## Anti-FLAG pull-downs of GAPDH versus GFP from human HEK293T cells with conjugation-defective ISG15

HEK293T cells were transfected with the ISG15 conjugation enzymes (E1 UBA7, E2 UBE2L6, E3 HERC5) and an HA-tagged ISG15 mutant whose C-terminal diglycine is replaced by two alanines. This mutant cannot be attached to target lysines. The cells also expressed either FLAG-tagged GAPDH or FLAG-tagged GFP as a control bait. Anti-FLAG beads captured each bait and its associated proteins for on-bead digestion and mass spectrometry.

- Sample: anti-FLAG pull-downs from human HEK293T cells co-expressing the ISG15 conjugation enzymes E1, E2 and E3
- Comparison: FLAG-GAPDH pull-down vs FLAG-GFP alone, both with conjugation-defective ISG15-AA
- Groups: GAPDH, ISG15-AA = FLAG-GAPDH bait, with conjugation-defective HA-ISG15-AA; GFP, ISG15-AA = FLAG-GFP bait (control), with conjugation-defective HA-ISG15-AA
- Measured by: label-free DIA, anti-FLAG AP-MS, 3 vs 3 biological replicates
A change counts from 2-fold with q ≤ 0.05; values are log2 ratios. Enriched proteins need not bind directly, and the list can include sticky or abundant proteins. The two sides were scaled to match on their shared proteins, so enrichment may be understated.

Of 1759 proteins tested, 32 were enriched.

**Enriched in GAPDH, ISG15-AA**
Glyceraldehyde-3-phosphate dehydrogenase (GAPDH): +8.8; Calponin-3 (CNN3): +2.4; Protein SET (SET): +2.4; Acidic leucine-rich nuclear phosphoprotein 32 family member A (ANP32A): +2.3; Ubiquitin-like-conjugating enzyme ATG3 (ATG3): +2.3; Tubulin-like protein alpha-4B (TUBA4B): +2.0; Acidic leucine-rich nuclear phosphoprotein 32 family member B (ANP32B): +1.9; Eukaryotic peptide chain release factor subunit 1 (ETF1): +1.8; Endoplasmin (HSP90B1): +1.7; Acidic leucine-rich nuclear phosphoprotein 32 family member E (ANP32E): +1.7; Glucosidase 2 subunit beta (PRKCSH): +1.6; Protein disulfide-isomerase A6 (PDIA6): +1.6; Tropomyosin alpha-4 chain (TPM4): +1.5; Heat shock protein HSP 90-beta (HSP90AB1): +1.5; Nuclear autoantigenic sperm protein (NASP): +1.4; Protein disulfide-isomerase TMX3 (TMX3): +1.4; Tubulin beta-2A chain (TUBB2A): +1.4; Prostaglandin E synthase 3 (PTGES3): +1.3; Heat shock protein HSP 90-alpha (HSP90AA1): +1.3; Microtubule-associated protein RP/EB family member 1 (MAPRE1): +1.3; Neutral alpha-glucosidase AB (GANAB): +1.3; Holocytochrome c-type synthase (HCCS): +1.3; Reticulon-3 (RTN3): +1.3; ATP-dependent RNA helicase DDX39A (DDX39A/DDX39B): +1.2; PRA1 family protein 3 (ARL6IP5): +1.1; Tubulin alpha-1B chain (TUBA1B/TUBA1C): +1.1; Eukaryotic peptide chain release factor GTP-binding subunit ERF3A (GSPT1): +1.1; Very-long-chain 3-oxoacyl-CoA reductase (HSD17B12): +1.0; Thioredoxin-related transmembrane protein 1 (TMX1): +1.0.

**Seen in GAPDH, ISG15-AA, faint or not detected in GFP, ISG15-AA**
Geranylgeranyl transferase type-2 subunit alpha (RABGGTA): 3/3 replicates; Geranylgeranyl transferase type-2 subunit beta (RABGGTB): 3/3 replicates; Eukaryotic translation initiation factor 3 subunit J (EIF3J): 3/3 replicates.

GAPDH, the bait, is by far the most enriched protein, and ISG15 is not among the enriched proteins, as expected when ISG15 cannot be conjugated. The co-purifying proteins include the acidic histone chaperones SET, ANP32A, ANP32B and ANP32E, HSP90 isoforms, and ER-resident proteins such as PRKCSH, PDIA6 and HSP90B1. Some of these may be general binders of overexpressed baits, so not all of them are necessarily specific GAPDH partners.